RHTO_00152, Threonyl-trna synthetase, Rhodotorula toruloides

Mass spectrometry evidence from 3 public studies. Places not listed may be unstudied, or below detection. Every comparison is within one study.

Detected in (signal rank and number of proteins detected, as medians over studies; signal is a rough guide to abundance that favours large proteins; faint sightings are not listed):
- cultured cells: no. 310 of 2800 (3 studies, 290 to 380)

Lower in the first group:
- 120 h stationary phase vs 48 h exponential phase [Rhodotorula toruloides cells grown on xylose in batch bioreactors]: 1.8× (n=3)
- 168 h late stationary phase vs 48 h exponential phase [Rhodotorula toruloides cells grown on xylose in batch bioreactors]: 1.8× (n=3)